## Nsf – Uncharacterized protein in Cavia porcellus

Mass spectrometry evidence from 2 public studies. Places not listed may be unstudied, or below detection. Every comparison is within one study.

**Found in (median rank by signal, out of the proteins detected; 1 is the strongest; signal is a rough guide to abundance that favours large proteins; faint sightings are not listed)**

  retina: no. 69 of 6600 (1 study)
  choroid: no. 400 of 6700 (1 study)
  sclera: no. 400 of 6100 (1 study)
  cochlea: no. 330 of 1300 (1 study)